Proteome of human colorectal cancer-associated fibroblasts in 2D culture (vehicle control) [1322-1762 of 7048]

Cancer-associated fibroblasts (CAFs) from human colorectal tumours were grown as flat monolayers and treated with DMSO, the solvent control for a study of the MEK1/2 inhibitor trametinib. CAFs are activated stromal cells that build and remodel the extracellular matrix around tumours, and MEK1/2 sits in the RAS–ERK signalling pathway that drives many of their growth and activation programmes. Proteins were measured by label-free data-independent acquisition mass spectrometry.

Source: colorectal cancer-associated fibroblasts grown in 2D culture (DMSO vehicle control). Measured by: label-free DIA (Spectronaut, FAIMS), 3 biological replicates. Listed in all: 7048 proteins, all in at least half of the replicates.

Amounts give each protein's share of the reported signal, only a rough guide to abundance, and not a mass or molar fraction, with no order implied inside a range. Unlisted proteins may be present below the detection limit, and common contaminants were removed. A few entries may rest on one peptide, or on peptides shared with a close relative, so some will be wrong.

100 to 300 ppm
AAK1 (AP2-associated protein kinase 1); ACTN2 (Alpha-actinin-2); ADPGK (ADP-dependent glucokinase); ADPRS (ADP-ribosylhydrolase ARH3); AHSA1 (Activator of 90 kDa heat shock protein ATPase homolog 1); AP3D1 (AP-3 complex subunit delta-1); AP3S1 (AP-3 complex subunit sigma-1); ARF6 (ADP-ribosylation factor 6); ARHGEF2 (Rho guanine nucleotide exchange factor 2); ATP5PB (ATP synthase peripheral stalk subunit b, mitochondrial).
BCAP31 (B-cell receptor-associated protein 31); CASP7 (Caspase-7); CNOT1 (CCR4-NOT transcription complex subunit 1); COPS5 (COP9 signalosome complex subunit 5); COX5A (Cytochrome c oxidase subunit 5A, mitochondrial); CSNK2B (Casein kinase II subunit beta); CYRIB (CYFIP-related Rac1 interactor B); ECH1 (Delta(3,5)-Delta(2,4)-dienoyl-CoA isomerase, mitochondrial); ECPAS (Proteasome adapter and scaffold protein ECM29); EMD (Emerin).
EML2 (Echinoderm microtubule-associated protein-like 2); ERLIN1 (Erlin-1); GALE (UDP-glucose 4-epimerase); GNA11 (Guanine nucleotide-binding protein subunit alpha-11); GPD1L (Glycerol-3-phosphate dehydrogenase 1-like protein); IDE (Insulin-degrading enzyme); IFI35 (Interferon-induced 35 kDa protein); ISOC1 (Isochorismatase domain-containing protein 1); ITPA (Inosine triphosphate pyrophosphatase); KTN1 (Kinectin).
LARP1 (La-related protein 1); LETM1 (Mitochondrial proton/calcium exchanger protein); LPXN (Leupaxin); MAPK14 (Mitogen-activated protein kinase 14); MCCC2 (Methylcrotonoyl-CoA carboxylase beta chain, mitochondrial); MCM5 (DNA replication licensing factor MCM5); NIT2 (Omega-amidase NIT2); OAS2 (2'-5'-oligoadenylate synthase 2); OPA1 (Dynamin-like GTPase OPA1, mitochondrial); PAIP1 (Polyadenylate-binding protein-interacting protein 1).
PBXIP1 (Pre-B-cell leukemia transcription factor-interacting protein 1); PGM2L1 (Glucose 1,6-bisphosphate synthase); PIN1 (Peptidyl-prolyl cis-trans isomerase NIMA-interacting 1); POGLUT3 (Protein O-glucosyltransferase 3); POR (NADPH--cytochrome P450 reductase); PPID (Peptidyl-prolyl cis-trans isomerase D); PREB (Guanine nucleotide-exchange factor SEC12); PROCR (Endothelial protein C receptor); PRPF31 (U4/U6 small nuclear ribonucleoprotein Prp31); PTK2 (Focal adhesion kinase 1).
RAB5C (Ras-related protein Rab-5C); RAB8A (Ras-related protein Rab-8A); RPL26 (Large ribosomal subunit protein uL24); SH3GL1 (Endophilin-A2); SLC14A1 (Urea transporter 1); SLC25A22 (Mitochondrial glutamate carrier 1); SMC1A (Structural maintenance of chromosomes protein 1A); SNU13 (NHP2-like protein 1); SORBS3 (Vinexin); SRPRB (Signal recognition particle receptor subunit beta).
SRSF9 (Serine/arginine-rich splicing factor 9); STING1 (Stimulator of interferon genes protein); SUGT1 (Protein SGT1 homolog); THRAP3 (Thyroid hormone receptor-associated protein 3); TMX1 (Thioredoxin-related transmembrane protein 1); TRIM21 (E3 ubiquitin-protein ligase TRIM21); TTLL12 (Tubulin--tyrosine ligase-like protein 12); UBA3 (NEDD8-activating enzyme E1 catalytic subunit); UBAP2L (Ubiquitin-associated protein 2-like); UQCR10 (Cytochrome b-c1 complex subunit 9).
ZNF76 (Zinc finger protein 76).

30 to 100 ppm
ABCB6 (ATP-binding cassette sub-family B member 6); ABCD3 (ATP-binding cassette sub-family D member 3); ABCE1 (ATP-binding cassette sub-family E member 1); ABCF1 (ATP-binding cassette sub-family F member 1); ABCF2 (ATP-binding cassette sub-family F member 2); ABI1 (Abl interactor 1); ACIN1 (Apoptotic chromatin condensation inducer in the nucleus); ACOT13 (Acyl-coenzyme A thioesterase 13); ACP2 (Lysosomal acid phosphatase); ACTL6A (Actin-like protein 6A); ADD1 (Alpha-adducin); ADI1 (Acireductone dioxygenase); ADK (Adenosine kinase); ADSL (Adenylosuccinate lyase); AGL (Glycogen debranching enzyme); AGPAT3 (1-acyl-sn-glycerol-3-phosphate acyltransferase gamma); ANKFY1 (Rabankyrin-5); AP1S1 (AP-1 complex subunit sigma-1A); AP1S2 (AP-1 complex subunit sigma-2); APIP (Methylthioribulose-1-phosphate dehydratase); APOL2 (Apolipoprotein L2).
APPL1 (DCC-interacting protein 13-alpha); ARF5 (ADP-ribosylation factor 5); ARHGEF7 (Rho guanine nucleotide exchange factor 7); ARL8A (ADP-ribosylation factor-like protein 8A); ARMC9 (LisH domain-containing protein ARMC9); ARPC1A (Actin-related protein 2/3 complex subunit 1A); ARSA (Arylsulfatase A); ATP13A1 (Endoplasmic reticulum transmembrane helix translocase); ATP2B4 (Plasma membrane calcium-transporting ATPase 4); ATP5MG (ATP synthase F(0) complex subunit g, mitochondrial); ATP5MJ (ATP synthase F(0) complex subunit j, mitochondrial); ATP6V0D1 (V-type proton ATPase subunit d 1); ATP6V1B2 (V-type proton ATPase subunit B, brain isoform); ATP6V1C1 (V-type proton ATPase subunit C 1); B2M (Beta-2-microglobulin); BAD (Bcl2-associated agonist of cell death); BCAT1 (Branched-chain-amino-acid aminotransferase, cytosolic); BCCIP (BRCA2 and CDKN1A-interacting protein); BOLA2 (BolA-like protein 2); BPNT1 (3'(2'),5'-bisphosphate nucleotidase 1); BRIX1 (Ribosome biogenesis protein BRX1 homolog).
BROX (BRO1 domain-containing protein BROX); BZW2 (eIF5-mimic protein 1); C1S (Complement C1s subcomponent); CAB39 (Calcium-binding protein 39); CBR3 (Carbonyl reductase [NADPH] 3); CCAR1 (Cell division cycle and apoptosis regulator protein 1); CCDC158 (Coiled-coil domain-containing protein 158); CCDC47 (PAT complex subunit CCDC47); CCS (Copper chaperone for superoxide dismutase); CD2AP (CD2-associated protein); CDC5L (Cell division cycle 5-like protein); CDK5RAP3 (CDK5 regulatory subunit-associated protein 3); CEBPD (CCAAT/enhancer-binding protein delta); CHORDC1 (Cysteine and histidine-rich domain-containing protein 1); CISD1 (CDGSH iron-sulfur domain-containing protein 1); CKAP5 (Cytoskeleton-associated protein 5); CLINT1 (Clathrin interactor 1); CNTNAP1 (Contactin-associated protein 1); COLGALT1 (Procollagen galactosyltransferase 1); COPS2 (COP9 signalosome complex subunit 2); COPS4 (COP9 signalosome complex subunit 4).
COPS8 (COP9 signalosome complex subunit 8); COPZ1 (Coatomer subunit zeta-1); COX20 (Cytochrome c oxidase assembly protein COX20, mitochondrial); CPNE8 (Copine-8); CPSF7 (Cleavage and polyadenylation specificity factor subunit 7); CSK (Tyrosine-protein kinase CSK); CSNK2A2 (Casein kinase II subunit alpha'); CSTF1 (Cleavage stimulation factor subunit 1); CTBP1 (C-terminal-binding protein 1); CUL4B (Cullin-4B); CUL5 (Cullin-5); CYP2S1 (Cytochrome P450 2S1); CYP51A1 (Lanosterol 14-alpha demethylase); DARS2 (Aspartate--tRNA ligase, mitochondrial); DCPS (m7GpppX diphosphatase); DCTN5 (Dynactin subunit 5); DCXR (L-xylulose reductase); DDX23 (Probable ATP-dependent RNA helicase DDX23); DDX3X (ATP-dependent RNA helicase DDX3X); DDX42 (ATP-dependent RNA helicase DDX42); DECR2 (Peroxisomal 2,4-dienoyl-CoA reductase [(3E)-enoyl-CoA-producing]).
DHCR24 (Delta(24)-sterol reductase); DHCR7 (7-dehydrocholesterol reductase); DHFR (Dihydrofolate reductase); DHRS3 (Short-chain dehydrogenase/reductase 3); DKC1 (H/ACA ribonucleoprotein complex subunit DKC1); DNAJB1 (DnaJ homolog subfamily B member 1); DNAJC3 (DnaJ homolog subfamily C member 3); DNPH1 (5-hydroxymethyl-dUMP N-hydrolase); DPF1 (Zinc finger protein neuro-d4); DYNC1LI1 (Cytoplasmic dynein 1 light intermediate chain 1); DYNC1LI2 (Cytoplasmic dynein 1 light intermediate chain 2); ECHDC1 (Ethylmalonyl-CoA decarboxylase); EDC4 (Enhancer of mRNA-decapping protein 4); EDF1 (Endothelial differentiation-related factor 1); EIF1 (Eukaryotic translation initiation factor 1); EIF1AX (Eukaryotic translation initiation factor 1A, X-chromosomal); EIF2A (Eukaryotic translation initiation factor 2A); EIF2B1 (Translation initiation factor eIF2B subunit alpha); EIF2B5 (Translation initiation factor eIF2B subunit epsilon); EIF2S2 (Eukaryotic translation initiation factor 2 subunit 2); ELOC (Elongin-C).
EMC1 (ER membrane protein complex subunit 1); EMC7 (Endoplasmic reticulum membrane protein complex subunit 7); EML3 (Echinoderm microtubule-associated protein-like 3); EML4 (Echinoderm microtubule-associated protein-like 4); EPS15 (Epidermal growth factor receptor substrate 15); ERC1 (ELKS/Rab6-interacting/CAST family member 1); EXOC3 (Exocyst complex component 3); FAH (Fumarylacetoacetase); FAHD1 (Oxaloacetate tautomerase FAHD1, mitochondrial); FARSA (Phenylalanine--tRNA ligase alpha subunit); FGF2 (Fibroblast growth factor 2); FLII (Protein flightless-1 homolog); FN1 (Fibronectin); FNTA (Protein farnesyltransferase/geranylgeranyltransferase type-1 subunit alpha); FOXK1 (Forkhead box protein K1); GALK1 (Galactokinase); GALNT2 (Polypeptide N-acetylgalactosaminyltransferase 2); GATD1 (Glutamine amidotransferase-like class 1 domain-containing protein 1); GATD3 (Glutamine amidotransferase-like class 1 domain-containing protein 3, mitochondrial); GBF1 (Golgi-specific brefeldin A-resistance guanine nucleotide exchange factor 1); GLB1 (Beta-galactosidase).
GLG1 (Golgi apparatus protein 1); GMPPB (Mannose-1-phosphate guanylyltransferase catalytic subunit beta); GPX4 (Phospholipid hydroperoxide glutathione peroxidase GPX4); GRB2 (Growth factor receptor-bound protein 2); GSDMD (Gasdermin-D); GYG1 (Glycogenin-1); HCFC1 (Host cell factor 1); HDAC2 (Histone deacetylase 2); HEBP2 (Heme-binding protein 2); HGS (Hepatocyte growth factor-regulated tyrosine kinase substrate); HIBCH (3-hydroxyisobutyryl-CoA hydrolase, mitochondrial); HK2 (Hexokinase-2); HMGCL (Hydroxymethylglutaryl-CoA lyase, mitochondrial); HMOX2 (Heme oxygenase 2); HNRNPA0 (Heterogeneous nuclear ribonucleoprotein A0); HSD17B12 (Very-long-chain 3-oxoacyl-CoA reductase); HSD17B2 (17-beta-hydroxysteroid dehydrogenase type 2); HSPBP1 (Hsp70-binding protein 1); HTATIP2 (Protein HTATIP2); HUWE1 (E3 ubiquitin-protein ligase HUWE1); IDH3B (Isocitrate dehydrogenase [NAD] subunit beta, mitochondrial).
IFIT5 (Interferon-induced protein with tetratricopeptide repeats 5); IGF2BP2 (Insulin-like growth factor 2 mRNA-binding protein 2); IGF2R (Cation-independent mannose-6-phosphate receptor); IGFBP5 (Insulin-like growth factor-binding protein 5); INPP5A (Inositol polyphosphate-5-phosphatase A); IPO9 (Importin-9); IRF2BPL (Probable E3 ubiquitin-protein ligase IRF2BPL); ISOC2 (Isochorismatase domain-containing protein 2); IVD (Isovaleryl-CoA dehydrogenase, mitochondrial); JCAD (Junctional cadherin 5-associated protein); KIFBP (KIF-binding protein); KYAT3 (Kynurenine--oxoglutarate transaminase 3); LAMB1 (Laminin subunit beta-1); LNPEP (Leucyl-cystinyl aminopeptidase); LPCAT4 (Lysophospholipid acyltransferase LPCAT4); LRPAP1 (Alpha-2-macroglobulin receptor-associated protein); LSM6 (U6 snRNA-associated Sm-like protein LSm6); LYPLA2 (Acyl-protein thioesterase 2); MAGED2 (Melanoma-associated antigen D2); MAP1A (Microtubule-associated protein 1A); MAPRE1 (Microtubule-associated protein RP/EB family member 1).
MBOAT7 (Membrane-bound acylglycerophosphatidylinositol O-acyltransferase MBOAT7); MCM4 (DNA replication licensing factor MCM4); MCM6 (DNA replication licensing factor MCM6); MCM7 (DNA replication licensing factor MCM7); MESD (LRP chaperone MESD); MINPP1 (Multiple inositol polyphosphate phosphatase 1); MOB1B (MOB kinase activator 1B); MOV10 (Helicase MOV-10); MPRIP (Myosin phosphatase Rho-interacting protein); MRC2 (C-type mannose receptor 2); MRPL12 (Large ribosomal subunit protein bL12m); MRPL15 (Large ribosomal subunit protein uL15m); MRPL19 (Large ribosomal subunit protein bL19m); MRPL24 (Large ribosomal subunit protein uL24m); MRPL3 (Large ribosomal subunit protein uL3m); MRPL41 (Large ribosomal subunit protein mL41); MRPL58 (Large ribosomal subunit protein mL62); MRPS23 (Small ribosomal subunit protein mS23); MRPS34 (Small ribosomal subunit protein mS34); MTAP (S-methyl-5'-thioadenosine phosphorylase); MYADM (Myeloid-associated differentiation marker).
MYDGF (Myeloid-derived growth factor); MYO9B (Unconventional myosin-IXb); NAA50 (N-alpha-acetyltransferase 50); NAE1 (NEDD8-activating enzyme E1 regulatory subunit); NASP (Nuclear autoantigenic sperm protein); NCEH1 (Neutral cholesterol ester hydrolase 1); NDUFA12 (NADH dehydrogenase [ubiquinone] 1 alpha subcomplex subunit 12); NDUFAF2 (NADH dehydrogenase [ubiquinone] 1 alpha subcomplex assembly factor 2); NDUFB10 (NADH dehydrogenase [ubiquinone] 1 beta subcomplex subunit 10); NDUFS4 (NADH dehydrogenase [ubiquinone] iron-sulfur protein 4, mitochondrial); NDUFS5 (NADH dehydrogenase [ubiquinone] iron-sulfur protein 5); NEDD8 (Ubiquitin-like protein NEDD8); NIPSNAP1 (Protein NipSnap homolog 1); NIT1 (Deaminated glutathione amidase); NLN (Neurolysin, mitochondrial); NMI (N-myc-interactor); NMT1 (Glycylpeptide N-tetradecanoyltransferase 1); NOMO1 (BOS complex subunit NOMO1); NPLOC4 (Nuclear protein localization protein 4 homolog); NSDHL (Sterol-4-alpha-carboxylate 3-dehydrogenase, decarboxylating); NUDC (Nuclear migration protein nudC).
NUP107 (Nuclear pore complex protein Nup107); NUP155 (Nuclear pore complex protein Nup155); NUP160 (Nuclear pore complex protein Nup160); NUP54 (Nucleoporin p54); NUP88 (Nuclear pore complex protein Nup88); OPTN (Optineurin); OXSR1 (Serine/threonine-protein kinase OSR1); PACSIN2 (Protein kinase C and casein kinase substrate in neurons protein 2); PAPSS1 (Bifunctional 3'-phosphoadenosine 5'-phosphosulfate synthase 1); PC (Pyruvate carboxylase, mitochondrial); PCBD1 (Pterin-4-alpha-carbinolamine dehydratase); PCBP1 (Poly(rC)-binding protein 1); PCCB (Propionyl-CoA carboxylase beta chain, mitochondrial); PCK2 (Phosphoenolpyruvate carboxykinase [GTP], mitochondrial); PCOLCE (Procollagen C-endopeptidase enhancer 1); PDCD10 (Programmed cell death protein 10); PDCD4 (Programmed cell death protein 4); PDCD5 (Programmed cell death protein 5); PDIA5 (Protein disulfide-isomerase A5); PDLIM3 (PDZ and LIM domain protein 3); PDP1 ([Pyruvate dehydrogenase [acetyl-transferring]]-phosphatase 1, mitochondrial).
PELP1 (Proline-, glutamic acid- and leucine-rich protein 1); PFAS (Phosphoribosylformylglycinamidine synthase); PFDN2 (Prefoldin subunit 2); PGAM5 (Serine/threonine-protein phosphatase PGAM5, mitochondrial); PGM2 (Phosphopentomutase); PGP (Glycerol-3-phosphate phosphatase); PHF5A (PHD finger-like domain-containing protein 5A); PI4K2A (Phosphatidylinositol 4-kinase type 2-alpha); PITPNB (Phosphatidylinositol transfer protein beta isoform); PITRM1 (Presequence protease, mitochondrial); PKN1 (Serine/threonine-protein kinase N1); PLRG1 (Pleiotropic regulator 1); PLXNB2 (Plexin-B2); PNP (Purine nucleoside phosphorylase); PNPO (Pyridoxine-5'-phosphate oxidase); PNPT1 (Polyribonucleotide nucleotidyltransferase 1, mitochondrial); POFUT2 (GDP-fucose protein O-fucosyltransferase 2); PPFIBP1 (Liprin-beta-1); PPIC (Peptidyl-prolyl cis-trans isomerase C); PPIL3 (Peptidyl-prolyl cis-trans isomerase-like 3); PPM1B (Protein phosphatase 1B).
PPME1 (Protein phosphatase methylesterase 1); PPP2R2A (Serine/threonine-protein phosphatase 2A 55 kDa regulatory subunit B alpha isoform); PPP2R5D (Serine/threonine-protein phosphatase 2A 56 kDa regulatory subunit delta isoform); PPP5C (Serine/threonine-protein phosphatase 5); PREP (Prolyl endopeptidase); PRKACA (cAMP-dependent protein kinase catalytic subunit alpha); PRKACB (cAMP-dependent protein kinase catalytic subunit beta); PRKAG1 (5'-AMP-activated protein kinase subunit gamma-1); PRPF40A (Pre-mRNA-processing factor 40 homolog A); PSMB10 (Proteasome subunit beta type-10); PSMB5 (Proteasome subunit beta type-5); PSMD9 (26S proteasome non-ATPase regulatory subunit 9); PTK7 (Inactive tyrosine-protein kinase 7); PTPN1 (Tyrosine-protein phosphatase non-receptor type 1); PYGL (Glycogen phosphorylase, liver form); QSOX1 (Sulfhydryl oxidase 1); RAB10 (Ras-related protein Rab-10); RAB1B (Ras-related protein Rab-1B); RAB21 (Ras-related protein Rab-21); RAB2A (Ras-related protein Rab-2A); RAD50 (DNA repair protein RAD50).
RALB (Ras-related protein Ral-B); RANBP2 (E3 SUMO-protein ligase RanBP2); RAPGEF6 (Rap guanine nucleotide exchange factor 6); RBBP7 (Histone-binding protein RBBP7); RBM39 (RNA-binding protein 39); RDH11 (Retinol dehydrogenase 11); RDH14 (Retinol dehydrogenase 14); RHEB (GTP-binding protein Rheb); RHOG (Rho-related GTP-binding protein RhoG); RHOT2 (Mitochondrial Rho GTPase 2); RIC8A (Chaperone Ric-8A); RIPK1 (Receptor-interacting serine/threonine-protein kinase 1); RP2 (Protein XRP2); RPF2 (Ribosome production factor 2 homolog); RPL19 (Large ribosomal subunit protein eL19); RRP12 (RRP12-like protein); RRS1 (Ribosome biogenesis regulatory protein homolog); RTCA (RNA 3'-terminal phosphate cyclase); S100A6 (Protein S100-A6); SAMD9L (Sterile alpha motif domain-containing protein 9-like); SART3 (Spliceosome associated factor 3, U4/U6 recycling protein).
SCLY (Selenocysteine lyase); SCRIB (Protein scribble homolog); SCYL1 (N-terminal kinase-like protein); SEC24A (Protein transport protein Sec24A); SEC63 (Translocation protein SEC63 homolog); SEPTIN10 (Septin-10); SERBP1 (SERPINE1 mRNA-binding protein 1); SF1 (Splicing factor 1); SF3B2 (Splicing factor 3B subunit 2); SH3GLB1 (Endophilin-B1); SHOC2 (Leucine-rich repeat protein SHOC-2); SKIC8 (Superkiller complex protein 8); SLC16A3 (Monocarboxylate transporter 4); SLC25A12 (Electrogenic aspartate/glutamate antiporter SLC25A12, mitochondrial); SLFN5 (Schlafen family member 5); SMC2 (Structural maintenance of chromosomes protein 2); SMC3 (Structural maintenance of chromosomes protein 3); SMPDL3A (Cyclic GMP-AMP phosphodiesterase SMPDL3A); SMURF2 (E3 ubiquitin-protein ligase SMURF2); SNRNP40 (U5 small nuclear ribonucleoprotein 40 kDa protein); SNX1 (Sorting nexin-1).
SNX18 (Sorting nexin-18); SNX29 (Sorting nexin-29); SNX9 (Sorting nexin-9); SORD (Sorbitol dehydrogenase); SPAG9 (C-Jun-amino-terminal kinase-interacting protein 4); SRC (Proto-oncogene tyrosine-protein kinase Src); SRP72 (Signal recognition particle subunit SRP72); STAT3 (Signal transducer and activator of transcription 3); STAT6 (Signal transducer and activator of transcription 6); STK39 (STE20/SPS1-related proline-alanine-rich protein kinase); STOML2 (Stomatin-like protein 2, mitochondrial); STXBP1 (Syntaxin-binding protein 1); STXBP3 (Syntaxin-binding protein 3); SUMF2 (Inactive C-alpha-formylglycine-generating enzyme 2); SVIL (Supervillin); TBCC (Tubulin-specific chaperone C); THEM6 (Protein THEM6); TIAL1 (Nucleolysin TIAR); TICAM2/TMED7 (TIR domain-containing adapter molecule 2); TIGAR (Fructose-2,6-bisphosphatase TIGAR); TIPRL (TIP41-like protein).
TM9SF4 (Transmembrane 9 superfamily member 4); TMBIM1 (Protein lifeguard 3); TMCO1 (Calcium load-activated calcium channel); TMEM167A (Protein kish-A); TMEM205 (Transmembrane protein 205); TMEM35A (Novel acetylcholine receptor chaperone); TMEM50A (Transmembrane protein 50A); TMT1A (Thiol S-methyltransferase TMT1A); TNKS1BP1 (182 kDa tankyrase-1-binding protein); TOMM40 (Mitochondrial import receptor subunit TOM40 homolog); TOMM70 (Mitochondrial import receptor subunit TOM70); TOR1AIP1 (Torsin-1A-interacting protein 1); TP53BP1 (TP53-binding protein 1); TPMT (Thiopurine S-methyltransferase); TRAPPC3 (Trafficking protein particle complex subunit 3); TRIP10 (Cdc42-interacting protein 4); UBA7 (Ubiquitin-like modifier-activating enzyme 7); UBE2L6 (Ubiquitin/ISG15-conjugating enzyme E2 L6); UBE2Z (Ubiquitin-conjugating enzyme E2 Z); UBTF (Nucleolar transcription factor 1); UFC1 (Ubiquitin-fold modifier-conjugating enzyme 1).
USP9X (Ubiquitin carboxyl-terminal hydrolase 9X); UTRN (Utrophin); VAMP3 (Vesicle-associated membrane protein 3); VAPB (Vesicle-associated membrane protein-associated protein B/C); VBP1 (Prefoldin subunit 3); VPS13B (Intermembrane lipid transfer protein VPS13B); WASHC4 (WASH complex subunit 4); WASHC5 (WASH complex subunit 5); WDFY1 (WD repeat and FYVE domain-containing protein 1); WDR18 (WD repeat-containing protein 18); WDR77 (Methylosome protein WDR77); WDR82 (WD repeat-containing protein 82); YTHDF3 (YTH domain-containing family protein 3).